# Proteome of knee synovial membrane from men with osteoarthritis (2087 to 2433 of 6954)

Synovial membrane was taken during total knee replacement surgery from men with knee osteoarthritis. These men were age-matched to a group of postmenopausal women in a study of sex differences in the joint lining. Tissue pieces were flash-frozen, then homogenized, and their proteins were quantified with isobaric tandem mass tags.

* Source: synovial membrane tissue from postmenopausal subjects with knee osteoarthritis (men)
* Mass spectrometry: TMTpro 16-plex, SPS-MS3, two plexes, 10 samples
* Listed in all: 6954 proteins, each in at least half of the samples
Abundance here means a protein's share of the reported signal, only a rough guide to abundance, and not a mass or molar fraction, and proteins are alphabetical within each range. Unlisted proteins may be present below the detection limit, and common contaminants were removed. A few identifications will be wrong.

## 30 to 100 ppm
gene name	protein
ACAD8	Isobutyryl-CoA dehydrogenase, mitochondrial
ACADSB	Short/branched chain specific acyl-CoA dehydrogenase, mitochondrial
ACAN	Aggrecan core protein
ACTR10	Actin-related protein 10
ADAM10	Disintegrin and metalloproteinase domain-containing protein 10
ADRM1	Proteasomal ubiquitin receptor ADRM1
AFDN	Afadin
AHCTF1	Protein ELYS
ALDH5A1	Succinate-semialdehyde dehydrogenase, mitochondrial
ALYREF	THO complex subunit 4
ANO10	Anoctamin-10
ANP32B	Acidic leucine-rich nuclear phosphoprotein 32 family member B
AP3M1	AP-3 complex subunit mu-1
APPL2	DCC-interacting protein 13-beta
ARAP1	Arf-GAP with Rho-GAP domain, ANK repeat and PH domain-containing protein 1
ARF6	ADP-ribosylation factor 6
ARFGEF1	Brefeldin A-inhibited guanine nucleotide-exchange protein 1
ARFIP1	Arfaptin-1
ARHGAP12	Rho GTPase-activating protein 12
ARHGAP17	Rho GTPase-activating protein 17
ARHGEF10	Rho guanine nucleotide exchange factor 10
ARL2	ADP-ribosylation factor-like protein 2
ARL6IP5	PRA1 family protein 3
ARL8B	ADP-ribosylation factor-like protein 8B
ARMCX3	Armadillo repeat-containing X-linked protein 3
ARMT1	Damage-control phosphatase ARMT1
ASMTL	Probable bifunctional dTTP/UTP pyrophosphatase/methyltransferase protein
ATXN2	Ataxin-2
BAG6	Large proline-rich protein BAG6
BAZ1B	Tyrosine-protein kinase BAZ1B
BROX	BRO1 domain-containing protein BROX
BZW2	eIF5-mimic protein 1
C1QC	Complement C1q subcomponent subunit C
CA5B	Carbonic anhydrase 5B, mitochondrial
CACYBP	Calcyclin-binding protein
CAPZA1	F-actin-capping protein subunit alpha-1
CAPZA2	F-actin-capping protein subunit alpha-2
CASP1	Caspase-1
CCDC90B	Coiled-coil domain-containing protein 90B, mitochondrial
CCN5	CCN family member 5
CCS	Copper chaperone for superoxide dismutase
CD46	Membrane cofactor protein
CDC27	Cell division cycle protein 27 homolog
CERT1	Ceramide transfer protein
CFHR1	Complement factor H-related protein 1
CHMP4A	Charged multivesicular body protein 4a
CIAO3	Cytosolic iron-sulfur assembly component 3
CMA1	Chymase
CNPY3	Protein canopy homolog 3
COBLL1	Cordon-bleu protein-like 1
COG2	Conserved oligomeric Golgi complex subunit 2
COG3	Conserved oligomeric Golgi complex subunit 3
COG6	Conserved oligomeric Golgi complex subunit 6
COMMD4	COMM domain-containing protein 4
COQ9	Ubiquinone biosynthesis protein COQ9, mitochondrial
CPB2	Carboxypeptidase B2
CPNE2	Copine-2
CPOX	Oxygen-dependent coproporphyrinogen-III oxidase, mitochondrial
CPSF6	Cleavage and polyadenylation specificity factor subunit 6
CRABP2	Cellular retinoic acid-binding protein 2
CRTAP	Cartilage-associated protein
CSNK2A1	Casein kinase II subunit alpha
CSNK2B	Casein kinase II subunit beta
CST3	Cystatin-C
CTSS	Cathepsin S
CYBRD1	Plasma membrane ascorbate-dependent reductase CYBRD1
CYP20A1	Cytochrome P450 20A1
CZIB	CXXC motif containing zinc binding protein
DCPS	m7GpppX diphosphatase
DDX39B	Spliceosome RNA helicase DDX39B
DDX60	Probable ATP-dependent RNA helicase DDX60
DENND10	DENN domain-containing protein 10
DHODH	Dihydroorotate dehydrogenase (quinone), mitochondrial
DHRS4	Dehydrogenase/reductase SDR family member 4
DHRS7	Dehydrogenase/reductase SDR family member 7
DIABLO	Diablo IAP-binding mitochondrial protein
DKC1	H/ACA ribonucleoprotein complex subunit DKC1
DLGAP4	Disks large-associated protein 4
DNAJC10	DnaJ homolog subfamily C member 10
DNAJC9	DnaJ homolog subfamily C member 9
DPP7	Dipeptidyl peptidase 2
DSP	Desmoplakin
ECI2	Enoyl-CoA delta isomerase 2
EDF1	Endothelial differentiation-related factor 1
EEF1E1	Eukaryotic translation elongation factor 1 epsilon-1
EEFSEC	Selenocysteine-specific elongation factor
EIF1AX	Eukaryotic translation initiation factor 1A, X-chromosomal
EIF3G	Eukaryotic translation initiation factor 3 subunit G
EIF3M	Eukaryotic translation initiation factor 3 subunit M
ELAVL1	ELAV-like protein 1
ELOC	Elongin-C
EOGT	EGF domain-specific O-linked N-acetylglucosamine transferase
EPB41	Protein 4.1
EPN1	Epsin-1
EPS8L2	Epidermal growth factor receptor kinase substrate 8-like protein 2
ERLEC1	Endoplasmic reticulum lectin 1
ETHE1	Persulfide dioxygenase ETHE1, mitochondrial
FBP1	Fructose-1,6-bisphosphatase 1
FHOD1	FH1/FH2 domain-containing protein 1
FKBP11	Peptidyl-prolyl cis-trans isomerase FKBP11
FNDC3A	Fibronectin type-III domain-containing protein 3A
FNDC3B	Fibronectin type III domain-containing protein 3B
GAA	Lysosomal alpha-glucosidase
GABPA	GA-binding protein alpha chain
GALK1	Galactokinase
GALM	Galactose mutarotase
GET3	ATPase GET3
GGA1	ADP-ribosylation factor-binding protein GGA1
GLB1	Beta-galactosidase
GLYAT	Glycine N-acyltransferase
GMPPB	Mannose-1-phosphate guanylyltransferase catalytic subunit beta
GNA12	Guanine nucleotide-binding protein subunit alpha-12
GNL3	Guanine nucleotide-binding protein-like 3
GORASP2	Golgi reassembly-stacking protein 2
GRAMD4	GRAM domain-containing protein 4
GRPEL1	GrpE protein homolog 1, mitochondrial
GSDMD	Gasdermin-D
GSDME	Gasdermin-E
GTPBP1	GTP-binding protein 1
HDDC2	5'-deoxynucleotidase HDDC2
HDGFL2	Hepatoma-derived growth factor-related protein 2
HDGFL3	Hepatoma-derived growth factor-related protein 3
HK3	Hexokinase-3
HLA-DPA1	HLA class II histocompatibility antigen, DP alpha 1 chain
HMBS	Porphobilinogen deaminase
HNRNPA0	Heterogeneous nuclear ribonucleoprotein A0
HPGDS	Hematopoietic prostaglandin D synthase
HSF1	Heat shock factor protein 1
HSPBP1	Hsp70-binding protein 1
HTATIP2	Protein HTATIP2
IGFBP7	Insulin-like growth factor-binding protein 7
IGSF8	Immunoglobulin superfamily member 8
INPPL1	Phosphatidylinositol 3,4,5-trisphosphate 5-phosphatase 2
ITGB4	Integrin beta-4
JCAD	Junctional cadherin 5-associated protein
KCNAB2	Voltage-gated potassium channel subunit beta-2
KYAT3	Kynurenine--oxoglutarate transaminase 3
LACTB2	Endoribonuclease LACTB2
LARP7	La-related protein 7
LARS2	Leucine--tRNA ligase, mitochondrial
LEMD3	Inner nuclear membrane protein Man1
LILRB5	Leukocyte immunoglobulin-like receptor subfamily B member 5
LSM2	U6 snRNA-associated Sm-like protein LSm2
LTN1	E3 ubiquitin-protein ligase listerin
LUC7L3	Luc7-like protein 3
M6PR	Cation-dependent mannose-6-phosphate receptor
MAD1L1	Mitotic spindle assembly checkpoint protein MAD1
MAN2A1	Alpha-mannosidase 2
MAP2K4	Dual specificity mitogen-activated protein kinase kinase 4
MAP2K6	Dual specificity mitogen-activated protein kinase kinase 6
MAP4K5	Mitogen-activated protein kinase kinase kinase kinase 5
MAP7D1	MAP7 domain-containing protein 1
MCTS1	Malignant T-cell-amplified sequence 1
ME2	NAD-dependent malic enzyme, mitochondrial
MGLL	Monoglyceride lipase
MOV10	Helicase MOV-10
MPO	Myeloperoxidase
MROH1	Maestro heat-like repeat-containing protein family member 1
MRPL19	Large ribosomal subunit protein bL19m
MTAP	S-methyl-5'-thioadenosine phosphorylase
MTMR2	Phosphatidylinositol-3,5-bisphosphate 3-phosphatase MTMR2
MXRA8	Matrix remodeling-associated protein 8
MYDGF	Myeloid-derived growth factor
NAA10	N-alpha-acetyltransferase 10
NADK2	NAD kinase 2, mitochondrial
NAP1L1	Nucleosome assembly protein 1-like 1
NAV1	Neuron navigator 1
NCF4	Neutrophil cytosol factor 4
NCLN	BOS complex subunit NCLN
NDUFA13	NADH dehydrogenase [ubiquinone] 1 alpha subcomplex subunit 13
NDUFA4	Cytochrome c oxidase subunit NDUFA4
NDUFAF4	NADH dehydrogenase [ubiquinone] 1 alpha subcomplex assembly factor 4
NDUFB9	NADH dehydrogenase [ubiquinone] 1 beta subcomplex subunit 9
NEDD8	Ubiquitin-like protein NEDD8
NOC2L	Nucleolar complex protein 2 homolog
NOLC1	Nucleolar and coiled-body phosphoprotein 1
NPEPL1	Probable aminopeptidase NPEPL1
NTPCR	Cancer-related nucleoside-triphosphatase
NUB1	NEDD8 ultimate buster 1
NUP160	Nuclear pore complex protein Nup160
NUP62	Nuclear pore glycoprotein p62
NXF1	Nuclear RNA export factor 1
OAS2	2'-5'-oligoadenylate synthase 2
OGT	UDP-N-acetylglucosamine--peptide N-acetylglucosaminyltransferase 110 kDa subunit
OPLAH	5-oxoprolinase
OSBPL9	Oxysterol-binding protein-related protein 9
OTUB1	Ubiquitin thioesterase OTUB1
PACS1	Phosphofurin acidic cluster sorting protein 1
PALM	Paralemmin-1
PAPSS1	Bifunctional 3'-phosphoadenosine 5'-phosphosulfate synthase 1
PARP9	Protein mono-ADP-ribosyltransferase PARP9
PCBP2	Poly(rC)-binding protein 2
PCYT1A	Choline-phosphate cytidylyltransferase A
PCYT2	Ethanolamine-phosphate cytidylyltransferase
PDCD5	Programmed cell death protein 5
PDCD6	Programmed cell death protein 6
PEX19	Peroxisomal biogenesis factor 19
PFAS	Phosphoribosylformylglycinamidine synthase
PFDN5	Prefoldin subunit 5
PGAM5	Serine/threonine-protein phosphatase PGAM5, mitochondrial
PGLS	6-phosphogluconolactonase
PGLYRP2	N-acetylmuramoyl-L-alanine amidase
PHKB	Phosphorylase b kinase regulatory subunit beta
PI4K2A	Phosphatidylinositol 4-kinase type 2-alpha
PIK3R4	Phosphoinositide 3-kinase regulatory subunit 4
PIR	Pirin
PLBD1	Phospholipase B-like 1
PLBD2	Putative phospholipase B-like 2
PLOD3	Multifunctional procollagen lysine hydroxylase and glycosyltransferase LH3
PLPBP	Pyridoxal phosphate homeostasis protein
PLXDC2	Plexin domain-containing protein 2
PLXNA1	Plexin-A1
POLDIP2	Polymerase delta-interacting protein 2
PPM1B	Protein phosphatase 1B
PPP1R18	Phostensin
PPP6C	Serine/threonine-protein phosphatase 6 catalytic subunit
PRCP	Lysosomal Pro-X carboxypeptidase
PREX1	Phosphatidylinositol 3,4,5-trisphosphate-dependent Rac exchanger 1 protein
PRMT5	Protein arginine N-methyltransferase 5
PRPF3	U4/U6 small nuclear ribonucleoprotein Prp3
PSMB9	Proteasome subunit beta type-9
PSMD10	26S proteasome non-ATPase regulatory subunit 10
PSMD4	26S proteasome non-ATPase regulatory subunit 4
PSMD6	26S proteasome non-ATPase regulatory subunit 6
PSPC1	Paraspeckle component 1
PSTPIP1	Proline-serine-threonine phosphatase-interacting protein 1
PTGS1	Prostaglandin G/H synthase 1
PTPRF	Receptor-type tyrosine-protein phosphatase F
PTPRG	Receptor-type tyrosine-protein phosphatase gamma
PYCR3	Pyrroline-5-carboxylate reductase 3
QKI	KH domain-containing RNA-binding protein QKI
RAB22A	Ras-related protein Rab-22A
RAB33B	Ras-related protein Rab-33B
RAB9A	Ras-related protein Rab-9A
RABGEF1	Rab5 GDP/GTP exchange factor
RABL3	Rab-like protein 3
RALB	Ras-related protein Ral-B
RANBP1	Ran-specific GTPase-activating protein
RANBP3	Ran-binding protein 3
RASA4	Ras GTPase-activating protein 4
RBBP4	Histone-binding protein RBBP4
RBBP7	Histone-binding protein RBBP7
RBBP9	Serine hydrolase RBBP9
RBM25	RNA-binding protein 25
RCC2	Protein RCC2
RELA	Transcription factor p65
RHOG	Rho-related GTP-binding protein RhoG
RIC8A	Chaperone Ric-8A
RILPL1	RILP-like protein 1
RNASEH2B	Ribonuclease H2 subunit B
RNMT	mRNA cap guanine-N(7) methyltransferase
RPAP3	RNA polymerase II-associated protein 3
RPIA	Ribose-5-phosphate isomerase
RPL32	Large ribosomal subunit protein eL32
RPL36	Large ribosomal subunit protein eL36
RPS15	Small ribosomal subunit protein uS19
RPS20	Small ribosomal subunit protein uS10
RSF1	Remodeling and spacing factor 1
SART1	U4/U6.U5 tri-snRNP-associated protein 1
SASH1	SAM and SH3 domain-containing protein 1
SCIN	Scinderin
SDF4	45 kDa calcium-binding protein
SEC61B	Protein transport protein Sec61 subunit beta
SELENOH	Selenoprotein H
SEPTIN5	Septin-5
SERPINB8	Serpin B8
SGTA	Small glutamine-rich tetratricopeptide repeat-containing protein alpha
SH3D19	SH3 domain-containing protein 19
SH3GL1	Endophilin-A2
SHMT1	Serine hydroxymethyltransferase, cytosolic
SHPK	Sedoheptulokinase
SLC12A4	Solute carrier family 12 member 4
SLC16A7	Monocarboxylate transporter 2
SLC1A5	Neutral amino acid transporter B(0)
SLC25A13	Electrogenic aspartate/glutamate antiporter SLC25A13, mitochondrial
SLC25A46	Mitochondrial outer membrane protein SLC25A46
SMTN	Smoothelin
SNRPGP15	Putative small nuclear ribonucleoprotein G-like protein 15
SPARCL1	SPARC-like protein 1
SPATA20	Spermatogenesis-associated protein 20
SPG7	Mitochondrial inner membrane m-AAA protease component paraplegin
SPON1	Spondin-1
SRSF3	Serine/arginine-rich splicing factor 3
STAG1	Cohesin subunit SA-1
STAM	Signal transducing adapter molecule 1
STAT2	Signal transducer and activator of transcription 2
STK3	Serine/threonine-protein kinase 3
STX5	Syntaxin-5
STX8	Syntaxin-8
SUPT5H	Transcription elongation factor SPT5
SUSD2	Sushi domain-containing protein 2
SYNJ1	Synaptojanin-1
TAF15	TATA-binding protein-associated factor 2N
TBC1D24	TBC1 domain family member 24
TBC1D2B	TBC1 domain family member 2B
TBC1D4	TBC1 domain family member 4
TBCB	Tubulin-folding cofactor B
TBCD	Tubulin-specific chaperone D
TBCEL	Tubulin-specific chaperone cofactor E-like protein
TBXAS1	Thromboxane-A synthase
TGFB1I1	Transforming growth factor beta-1-induced transcript 1 protein
THOC5	THO complex subunit 5
THRAP3	Thyroid hormone receptor-associated protein 3
TIMP1	Metalloproteinase inhibitor 1
TLR3	Toll-like receptor 3
TM7SF2	Delta(14)-sterol reductase TM7SF2
TM9SF2	Transmembrane 9 superfamily member 2
TM9SF4	Transmembrane 9 superfamily member 4
TMED9	Transmembrane emp24 domain-containing protein 9
TMEM192	Transmembrane protein 192
TOMM40	Mitochondrial import receptor subunit TOM40 homolog
TOR1AIP2	Torsin-1A-interacting protein 2
TPMT	Thiopurine S-methyltransferase
TRAPPC10	Trafficking protein particle complex subunit 10
TRAPPC9	Trafficking protein particle complex subunit 9
TRIM26	Tripartite motif-containing protein 26
TRIM56	E3 ubiquitin-protein ligase TRIM56
TRIP6	Thyroid receptor-interacting protein 6
TRNT1	CCA tRNA nucleotidyltransferase 1, mitochondrial
TTC1	Tetratricopeptide repeat protein 1
TUBB6	Tubulin beta-6 chain
UAP1L1	UDP-N-acetylhexosamine pyrophosphorylase-like protein 1
UBA5	Ubiquitin-like modifier-activating enzyme 5
UBE2I	SUMO-conjugating enzyme UBC9
UBE2O	(E3-independent) E2 ubiquitin-conjugating enzyme
UBE3C	Ubiquitin-protein ligase E3C
UBLCP1	Ubiquitin-like domain-containing CTD phosphatase 1
UBXN6	UBX domain-containing protein 6
UQCRB	Cytochrome b-c1 complex subunit 7
UQCRH	Cytochrome b-c1 complex subunit 6, mitochondrial
UQCRQ	Cytochrome b-c1 complex subunit 8
USP47	Ubiquitin carboxyl-terminal hydrolase 47
VAC14	Protein VAC14 homolog
VAPB	Vesicle-associated membrane protein-associated protein B/C
VPS18	Vacuolar protein sorting-associated protein 18 homolog
VPS36	Vacuolar protein-sorting-associated protein 36
VPS39	Vam6/Vps39-like protein
VSIG4	V-set and immunoglobulin domain-containing protein 4
WARS2	Tryptophan--tRNA ligase, mitochondrial
WDR11	WD repeat-containing protein 11
XPOT	Exportin-T
YAP1	Transcriptional coactivator YAP1
ZBTB20	Zinc finger and BTB domain-containing protein 20
ZC3H15	Zinc finger CCCH domain-containing protein 15
ZFYVE16	Zinc finger FYVE domain-containing protein 16
ZNF512	Zinc finger protein 512
ZNF638	Zinc finger protein 638